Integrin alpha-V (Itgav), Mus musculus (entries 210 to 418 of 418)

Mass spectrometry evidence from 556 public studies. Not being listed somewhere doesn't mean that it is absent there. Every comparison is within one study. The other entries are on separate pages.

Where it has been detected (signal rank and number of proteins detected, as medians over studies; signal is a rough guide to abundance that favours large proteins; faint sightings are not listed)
pancreatic cancer organoids  rank 3000 of 5100 (1 study)
CD8+ T cells  rank 3600 of 7100 (7 studies, 840 to 4900)
RAW264.7 cells  rank 3000 of 4900 (3 studies, 1300 to 3900)
brown adipose tissue  rank 3100 of 5300 (4 studies, 2300 to 3700)
colon (Mus musculus with Citrobacter rodentium)  rank 2900 of 4700 (1 study)
immortalized bone marrow-derived macrophages  rank 3200 of 5600 (2 studies, 3100 to 3300)
T cells  rank 3700 of 7400 (1 study)
small intestine epithelium  rank 2800 of 4200 (2 studies, 2400 to 3200)
bone marrow monocytes  rank 2800 of 4100 (1 study)
peritoneal macrophages  rank 3600 of 6800 (1 study)
AML cells  rank 3400 of 5600 (1 study)
gastruloids  rank 3500 of 5500 (1 study)
gonadal adipose tissue  rank 3700 of 6400 (1 study)
primary neurons  rank 4500 of 9200 (1 study)
calvaria  rank 3200 of 4600 (1 study)
adipose tissue  rank 3900 of 6500 (1 study)
thymus  rank 4400 of 7900 (2 studies, 4200 to 4500)
activated splenocytes  rank 3500 of 5000 (1 study)
pancreas  rank 3600 of 5300 (2 studies, 1900 to 5300)
bone marrow inflammatory monocytes  rank 4100 of 6700 (1 study)
CGR8 cells  rank 4000 of 6000 (1 study)
blood progenitor cells  rank 4700 of 8300 (1 study)
pelvis  rank 4100 of 6100 (1 study)
forearm bone  rank 4200 of 6400 (1 study)
pluripotent stem cells  rank 4500 of 7000 (1 study)
spermatogonia  rank 4700 of 7300 (1 study)

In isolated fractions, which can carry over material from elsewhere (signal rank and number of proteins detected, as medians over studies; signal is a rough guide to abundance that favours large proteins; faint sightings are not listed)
dermal microvascular endothelial cells, extracellular vesicles  rank 28 of 3300 (1 study)
bone marrow-derived macrophages, phagosomes  rank 52 of 2100 (1 study)
pancreatic cancer cells, cell surface  rank 33 of 590 (1 study)
placenta, extracellular vesicles  rank 51 of 1200 (1 study)
embryonic stem cells, cell surface  rank 54 of 1000 (1 study)
4T1 cells, microvesicles  rank 37 of 460 (1 study)
urinary bladder, integral membranes  rank 100 of 1800 (1 study)
pancreatic ductal adenocarcinoma cells, integrin adhesion complexes  rank 56 of 420 (1 study)
T-cell blasts, exosomes  rank 160 of 3100 (1 study)
MC3T3-E1 cells, matrix vesicles  rank 110 of 1600 (1 study)
T-cell blasts, T-cell immunological synaptosomes  rank 170 of 3300 (1 study)
HCA1 hepatocellular carcinoma cells, extracellular vesicles  rank 83 of 560 (1 study)
GT1-7 cells, mitochondria  rank 210 of 3400 (1 study)
cytotoxic T cells, extracellular vesicles  rank 140 of 1500 (1 study)
lung, extracellular vesicles  rank 190 of 2600 (1 study)
primary myoblasts, cytoplasm  rank 280 of 3800 (1 study)
embryonic fibroblasts, membranes  rank 270 of 3700 (1 study)
embryonic fibroblasts, cell surface  rank 140 of 970 (2 studies, 30 to 250)
brain endothelial cells, extracellular vesicles  rank 330 of 4900 (1 study)
MC3T3-E1 osteoblasts, extracellular vesicles  rank 120 of 650 (1 study)
M1 myeloid leukemia cells, cell surface  rank 140 of 800 (1 study)
small intestinal epithelial cells, membranes  rank 430 of 6400 (1 study)
brain, membranes  rank 370 of 4300 (2 studies, 300 to 440)
iKras PDAC cells, RNA-bound proteins (OOPS interface)  rank 340 of 2200 (1 study)
dental epithelium, nucleus  rank 360 of 2000 (1 study)
lung, integral membranes  rank 380 of 2200 (1 study)
4T1 cells, extracellular vesicles  rank 280 of 1100 (1 study)
B16-F10 cells, extracellular vesicles  rank 330 of 1400 (2 studies, 260 to 400)
E0771 LM2 cells, plasma membrane  rank 540 of 3300 (1 study)
cerebral cortex, synaptoneurosomes  rank 900 of 8600 (1 study)
forebrain, integral membranes  rank 430 of 1900 (1 study)
spleen, integral membranes  rank 480 of 2200 (1 study)
intestine, integral membranes  rank 460 of 1900 (1 study)
B16-F1 cells, extracellular vesicles  rank 420 of 1500 (1 study)
hepatic stellate cells, membranes  rank 680 of 3900 (1 study)
GT1-7 cells, light organelle pellet  rank 680 of 3500 (1 study)
kidney, integral membranes  rank 480 of 1700 (1 study)
brain, synaptic vesicles  rank 640 of 3100 (1 study)
brain, synaptoneurosomes  rank 760 of 4300 (1 study)
cortical neurons, membranes  rank 560 of 1900 (1 study)
C2C12 cells, cytoplasm  rank 1100 of 6900 (1 study)
brain endothelial cells, culture medium  rank 600 of 2000 (1 study)
kidney, extracted fraction  rank 660 of 2300 (1 study)
brain, extracellular vesicles  rank 750 of 2900 (2 studies, 590 to 910)
pancreas, soluble fraction  rank 890 of 4000 (1 study)
hippocampus, synaptosomes  rank 1200 of 6400 (2 studies, 990 to 1400)
cerebral cortex, synaptosomes  rank 1200 of 6400 (2 studies, 970 to 1500)
heart, membranes  rank 1100 of 4900 (1 study)
mesothelial cells, membranes  rank 1500 of 6000 (1 study)
lung, nuclear extract  rank 1900 of 7400 (1 study)
bone marrow, membranes  rank 2300 of 8500 (1 study)
brain microvessels, microvascular fragments  rank 2500 of 9100 (1 study)

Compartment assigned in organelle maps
plasma membrane  cortical neurons, liver, E14TG2a cells

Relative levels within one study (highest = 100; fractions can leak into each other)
left atrium 100, right atrium 81, left ventricle 60, right ventricle 47
podocytes 100, mesangial cells 16, glomerular endothelial cells 9
brain 100, kidney 83, liver 42
lung 100, kidney 35, spleen 3
tendon 100, muscle-tendon junction 26, skeletal muscle 19
cultured microglia 100, microglia 20, BV-2 cells 3
brain 100, kidney 77, liver 46
stomach 100, brain 77, large intestine 74, lung 68, down to heart 29
fractions of neural stem cells: nucleus 100, whole 88, cytosol 42
fractions of 4T1 cells: motile vesicles 100, small extracellular vesicles 79, 2800 g pellet 63, large extracellular vesicles 40, down to blebbisomes 22

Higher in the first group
LPS + IL-4 stimulation vs naive, in primary B cells from mouse lymph nodes, activated in culture: 40-fold (n=3)
activated vs naive, in primary B cells from mouse lymph nodes: 3.4-fold (n=3)
LPS and IL-4 (24 h) vs naive, in CD19+ B cells sorted from lymph nodes of adult C57BL/6 mice: 5.5-fold (n=3)
TLR9 ligand added vs none, in wild-type B cells stimulated with anti-IgM and anti-CD40, in splenic CD23+ B cells from mice, purified and stimulated in vitro: 2-fold (n=4)
TLR9 ligand added vs none, in Rock1 knockout B cells stimulated with anti-IgM and anti-CD40, in splenic CD23+ B cells from mice, purified and stimulated in vitro: 1.8-fold (n=4)
FOXO inhibitor vs none, both under mTOR inhibitor for 2 days, in single pre-implantation mouse embryos: 1.7-fold (n=5)
FOXO inhibitor vs none, both under mTOR inhibitor for 5 days, in single pre-implantation mouse embryos: 2.2-fold (n=4)
high-fat diet vs normal chow diet, in interscapular brown adipose tissue of mice: 1.4-fold (n=4)
Psme3 siRNA vs control luciferase siRNA, in mouse C2C12 myoblast cells: 1.5-fold (n=2)
Zbed6 knockout vs wild type, in C2C12 mouse myoblast cells: 1.6-fold
epithelial Dhps deletion vs floxed control, both infected with Citrobacter rodentium, in isolated colonic epithelial cells of mice: 7.4-fold (n=3)
wild-type C. rodentium-attached cells (6 dpi) vs uninfected, in EpCAM+ colonic epithelial cells sorted from distal colon of C57BL/6 mice: 1.6-fold (n=3)
CRM12 C. rodentium-attached cells (6 dpi) vs uninfected, in EpCAM+ colonic epithelial cells sorted from distal colon of C57BL/6 mice: 1.4-fold (n=3)
C. rodentium-attached vs non-attached cells, wild-type infection at 6 dpi, in EpCAM+ colonic epithelial cells sorted from distal colon of C57BL/6 mice: 1.6-fold (n=3)
C. rodentium-attached vs non-attached cells, CRM12 infection at 6 dpi, in EpCAM+ colonic epithelial cells sorted from distal colon of C57BL/6 mice: 1.4-fold (n=3)
CYLD-deficient vs wild-type, day 3 of reprogramming, in mouse embryonic fibroblasts and early iPSC colonies during reprogramming with Yamanaka factors: 2.4-fold (n=3)
PD0325901 only (CHIR99021 withdrawn) for 3 days vs 2iL, in mouse E14Tg2a embryonic stem cells: 1.5-fold (n=3)
2i + LIF medium vs serum + LIF medium, in 46C mouse embryonic stem cells: 1.5-fold (n=2)
Lsd1 knockout vs wild type, in mouse CCE embryonic stem cells: 1.4-fold (n=4)
heterozygous Chchd10 mutant knock-in vs wild type, in heart tissue of mice: 1.6-fold (n=4)
cardiac-specific Cox10 knockout vs wild type, in heart of young mice: 1.4-fold (n=5)
AAV wild-type Rbm20 vs PBS, in wild-type mice, in hearts of mice: 1.4-fold (n=4)
day 4 neutrophils vs day 0 progenitors, control cells, in neutrophils differentiated from mouse Hoxb8 cells for 4 days vs mouse Hoxb8 cell-derived progenitors, before differentiation: 1.6-fold (n=3)
high-fat diet-induced obesity vs chow-fed control, in inguinal white adipose tissue of adult male C57BL/6J mice: 1.9-fold (n=5)
unilateral ureteral obstruction vs sham operation, in kidney of adult mice: 9.4-fold (n=5)
Pkd1nl/nl vs wild type, in extracted fraction of kidneys from mice: 2.1-fold (n=4)
CCl4 vs olive oil control, in liver of male C57BL/6 mice: 1.7-fold (n=3)
hepatocyte-specific Atg7 knockout vs control, in cytoplasmic fraction of livers from 3-month-old C57BL/6 mice: 2.1-fold
alectinib vs DMSO, in mouse lung tumor-derived cells expressing Eml4-Alk variant 1: 5-fold (n=4)
brigatinib vs DMSO, in mouse lung tumor-derived cells expressing Eml4-Alk variant 1: 6.7-fold (n=4)
lorlatinib vs DMSO, in mouse lung tumor-derived cells expressing Eml4-Alk variant 1: 7.4-fold (n=4)
MARCH1 overexpression vs control vector, in cell-surface proteins captured from mouse M1 myeloid leukemia cells: 1.6-fold (n=5)
IL-4 vs untreated, in cultured primary mouse mast cells: 1.7-fold (n=4)
IgE and IL-4 vs untreated, in cultured primary mouse mast cells: 1.7-fold (n=4)
IL-4 and IL-33 vs untreated, in cultured primary mouse mast cells: 1.7-fold (n=4)
IgE, IL-4 and IL-33 vs untreated, in cultured primary mouse mast cells: 1.5-fold (n=4)
day 21 vs day 7 of osteogenic differentiation, in matrix vesicles isolated from extracellular matrix of MC3T3-E1 mouse osteoblast cultures: 1.4-fold (n=3)
tirapazamine-resistant subline (kept in 5 µM tirapazamine) vs parental line, in mouse MH22a hepatoma cells: 1.5-fold (n=3)
stiff vs soft collagen matrix, both in normoxia, in NIH 3T3 mouse fibroblasts embedded in 3D collagen type I matrices: 1.6-fold (n=3)
postnatal day 15 vs day 10, in oocytes isolated from mouse ovaries: 1.8-fold (n=6)
cerulein-induced acute pancreatitis vs sham, in pancreas of mice: 1.7-fold (n=6)
Pkp2 conditional knockout vs control, in right ventricle of mice: 1.5-fold (n=5)
hypoxia vs normoxia, wild type, in murine T cells: 2.7-fold (n=4)

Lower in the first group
high-fat diet vs regular chow diet, 6 months, in aorta of Ldlr-deficient mice: 1.7-fold (n=4)
blastocyst vs full-grown oocyte, in blastocysts from C57BL/6J female x PWK/PhJ male mice, cultured in vitro from 8-cell embryos vs full-grown oocytes of C57BL/6J female mice: 13-fold (n=2)
LPS (10 ng/ml, 24 h) vs untreated, in bone marrow-derived macrophages differentiated in vitro with M-CSF from C57BL/6J mice: 2.3-fold (n=4)
Candida albicans infection (5 days) vs PBS injection, in flow-sorted bone marrow neutrophils of adult mice: 2.1-fold (n=3)
interferon gamma vs untreated, in cultured Kras-driven mouse cancer cells (PMXS vector control line): 1.3-fold (n=3)
DSS colitis day 80 vs healthy, in decellularized extracellular matrix of colon from mice: 1.7-fold (n=5)
cycloheximide vs none, during 4.5 h anti-CD3 restimulation, wild type, in in vitro activated cytotoxic T lymphocytes from mouse, maintained in IL-2: 1.6-fold (n=4)
cycloheximide vs none, during 4.5 h anti-CD3 restimulation, Usp30 knockout, in in vitro activated cytotoxic T lymphocytes from mouse, maintained in IL-2: 1.6-fold (n=4)
day 3 vs day 0 of reprogramming, wild-type, in mouse embryonic fibroblasts and early iPSC colonies during reprogramming with Yamanaka factors: 2.8-fold (n=3)
day 3 vs day 0 of reprogramming, CYLD-deficient, in mouse embryonic fibroblasts and early iPSC colonies during reprogramming with Yamanaka factors: 2-fold (n=3)
Lonp1 siRNA knockdown (48 h) vs non-targeting siRNA, in immortalized mouse embryonic fibroblasts: 1.5-fold (n=3)
Clpp knockout plus Lonp1 knockdown vs control, in immortalized mouse embryonic fibroblasts: 1.7-fold (n=3)
48 h of epiblast-like cell induction vs untreated, in mouse embryonic stem cells (E14TG2a) differentiated towards epiblast-like cells: 3.9-fold (n=4)
72 h of epiblast-like cell induction vs untreated, in mouse embryonic stem cells (E14TG2a) differentiated towards epiblast-like cells: 2.8-fold (n=4)
CHIR99021 only (PD0325901 withdrawn) for 1 day vs 2iL, in mouse E14Tg2a embryonic stem cells: 1.7-fold (n=3)
CHIR99021 only (PD0325901 withdrawn) for 3 days vs 2iL, in mouse E14Tg2a embryonic stem cells: 1.8-fold (n=3)
wild-type LSD1 rescue vs Lsd1 knockout, in mouse CCE embryonic stem cells: 1.4-fold (n=4)
epiblast-like cells (48 h differentiation) vs naive embryonic stem cells, both wild type, in epiblast-like cells differentiated for 48 h from mouse J1 embryonic stem cells vs naive mouse J1 embryonic stem cells cultured in 2i/LIF: 2.3-fold (n=3)
48 h vs 0 h, in mouse embryonic stem cell-derived gastruloids: 1.6-fold (n=3)
72 h vs 0 h, in mouse embryonic stem cell-derived gastruloids: 1.7-fold (n=3)
Sindbis-eGFP vector (72 h) vs PBS injection, in organotypic hippocampal slice cultures from C57BL/6 mouse pups: 1.5-fold (n=6)
LPS (24 h) vs untreated, in wild type cells, in immortalized adult-derived mouse microglial (IMG) cells: 1.8-fold (n=3)
LPS (24 h) vs untreated, in Kdm5b knockout cells, in immortalized adult-derived mouse microglial (IMG) cells: 1.5-fold (n=3)
LPS (6 h) vs untreated, in immortalized mouse macrophages (wild type): 1.8-fold (n=3)
LPS (24 h) vs untreated, in immortalized mouse macrophages (wild type): 2.3-fold (n=3)
LPS (6 h) vs untreated, in MARCKS knockout cells, in immortalized mouse macrophages with CRISPR MARCKS knockout: 1.9-fold (n=3)
LPS (24 h) vs untreated, in MARCKS knockout cells, in immortalized mouse macrophages with CRISPR MARCKS knockout: 2.8-fold (n=3)
differentiated enterocyte-like state (Wnt inhibition with IWP-2) vs crypt-like state (Wnt stimulation with CHIR99021), in mini-gut organoids grown from mouse Lgr5+ intestinal stem cells in Matrigel: 5.2-fold (n=3)
differentiated (Wnt inhibition, IWP-2) vs crypt-like (Wnt stimulation, CHIR99021), in mini-gut organoids grown in Matrigel from mouse Lgr5+ intestinal stem cells: 5.1-fold (n=3)
Coxiella burnetii infection vs uninfected, in extracellular vesicles from J774 mouse macrophage cultures: 2.6-fold
NPLC0393 vs no NPLC0393, both with CCl4, in liver of male C57BL/6 mice: 1.5-fold (n=3)
4 weeks vs 1 week of age, in liver of C57BL/6J mice: 1.7-fold (n=10)
APP NL-G-F knock-in vs wild type, 6 months old, in CD11b-positive microglia isolated from cerebrum of mice: 1.5-fold (n=3)
APP NL-G-F knock-in vs wild type, 12 months old, in CD11b-positive microglia isolated from cerebrum of mice: 1.8-fold (n=3)
4F mini-oocytes (day 21) vs in vivo fully grown oocytes, in oocyte-like cells (mini-oocytes) induced in culture from mouse embryonic stem cells vs fully grown oocytes collected from ovaries of mice: 13-fold (n=3)
8F mini-oocytes (day 21) vs in vivo fully grown oocytes, in oocyte-like cells (mini-oocytes) induced in culture from mouse embryonic stem cells vs fully grown oocytes collected from ovaries of mice: 2.2-fold (n=3)
valinomycin vs vehicle, in mouse NIH-3T3 fibroblasts: quantified only in DMSO control (n=3)
24 h 2D culture of primary hepatocytes vs whole liver, in primary hepatocytes isolated from liver of adult male C57BL/6NTac mice and 2D-cultured vs liver of adult male C57BL/6NTac mice: 1.5-fold (n=8)
IFN-γ activation vs resting, in phagosomes isolated from RAW264.7 mouse macrophages: 1.6-fold (n=3)

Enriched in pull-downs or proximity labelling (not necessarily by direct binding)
lock-HRP conjugate vs unlinked lock and HRP mixture, on pMHC N4 probes, in streptavidin pull-downs of biotin-tagged proteins from OT-1 CD8+ T cells on DNA tension probe surfaces presenting pMHC N4: 7.1-fold (n=3)
light irradiation (100 mA) vs no light, in biotin-labeled proteins enriched from mouse cerebellum after in vivo photo-proximity labeling with GRID2 nanobody Nb381-DBF and labeling reagent 3 (Hyd-PEG4-dBt): 2.4-fold (n=2)
TurboID pull-down vs general negative control, in TurboID streptavidin pull-downs from mouse embryonic fibroblast cells: 3-fold (n=5)
anti-IgLON5 antibody-induced IgLON5 cluster proximity labeling vs control IgG labeling, in primary hippocampal neurons from wild-type neonatal mice cultured to DIV12, biotinylated by antibody-guided proximity labeling: 2.9-fold (n=4)
BMAL1 pull-down vs control IgG, in anti-BMAL1, anti-CLOCK and control IgG chromatin pull-downs from crosslinked nuclear extracts of lung of adult C57BL/6N mice: quantified only in Lung BMAL1 (n=4)

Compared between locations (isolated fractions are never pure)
MoVes vs large EVs, in extracellular vesicles from mouse 4T1 breast cancer cells: 2.1-fold higher (n=3)
brain capillary fraction vs whole brain lysate, in Mus musculus: 1.7-fold higher (n=4)
GFP-positive interneurons vs GFP-negative cells, both sham, in Mus musculus: 2.5-fold lower (n=6)
distal vs proximal colon epithelium, in Mus musculus: 1.8-fold higher (n=4)
crypt region (Paneth cell-enriched) vs smooth muscle, in laser-capture microdissected regions of mouse small intestine: 2.8-fold lower (n=3)
kidney vs brain, in Mus musculus: 1.3-fold lower (n=2)
kidney vs liver, ZT4, in Mus musculus nuclear extract: 3.7-fold higher (n=3)
kidney vs liver, ZT7, in Mus musculus nuclear extract: 3.3-fold higher (n=3)
kidney vs liver, ZT10, in Mus musculus nuclear extract: 2.6-fold higher (n=3)
left atrium vs left ventricle, in heart tissue of mice: 1.6-fold higher (n=3)
liver vs brain, in Mus musculus: 2.4-fold lower (n=2)
liver vs brain, in Mus musculus: 2.2-fold lower (n=2)
lung vs kidney, in Mus musculus: 2.4-fold higher (n=3)
lung vs liver, in Mus musculus membranes: 6-fold higher (n=3)
lung vs liver, ZT7, in Mus musculus nuclear extract: 8.7-fold higher (n=3)
lung vs liver, ZT10, in Mus musculus nuclear extract: 5.6-fold higher (n=3)
mesangial cells vs endothelial cells, in Mus musculus: 1.9-fold higher (n=5)
nucleus vs cytosol, in mouse neural stem cells: 2.2-fold higher (n=4)
podocytes vs endothelial cells, in Mus musculus: 11-fold higher (n=5)
right atrium vs right ventricle, in heart tissue of mice: 1.6-fold higher (n=3)
epithelial cell-enriched fraction vs whole jejunum tissue, in Mus musculus: 1.7-fold lower (n=9)
TIS vs parental cell lysate, in Mus musculus T-cell blasts: 12-fold higher (n=3)
exosomes vs parental cell lysate, in Mus musculus T-cell blasts: 17-fold higher (n=3)
TIS vs parental cell lysate, in Mus musculus T-cell blasts: 5.9-fold higher (n=3)
exosomes vs parental cell lysate, in Mus musculus T-cell blasts: 6.5-fold higher (n=3)
tendon vs central muscle, in soleus muscle of mice, dissected into parts: 4.2-fold higher (n=4)
tendon vs muscle-tendon junction, in soleus muscle of mice, dissected into parts: 3.2-fold higher (n=4)

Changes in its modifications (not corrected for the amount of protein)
S1042 phosphorylation (P43406): dexamethasone vs untreated, both insulin-stimulated, in mouse 3T3-L1 adipocytes differentiated in culture: 2.3-fold lower (n=4)
S1042 phosphorylation (P43406): dexamethasone vs untreated, both unstimulated, in mouse 3T3-L1 adipocytes differentiated in culture: 2.2-fold lower (n=4)
S1042 phosphorylation (P43406): MEK inhibitor vs DMSO, in mouse Ba/F3 pro-B cells expressing JAK2 V617F: quantified only in DMSO (n=4)
S1042 phosphorylation (P43406): Fgfr2 lacking exon 18 vs full-length Fgfr2, in mouse NMuMG mammary epithelial cells stably expressing the indicated construct: 1.6-fold lower (n=4)
T1044 phosphorylation (P43406): dexamethasone vs untreated, both insulin-stimulated, in mouse 3T3-L1 adipocytes differentiated in culture: 3.3-fold lower (n=4)
T1044 phosphorylation (P43406): dexamethasone vs untreated, both unstimulated, in mouse 3T3-L1 adipocytes differentiated in culture: 2.9-fold lower (n=4)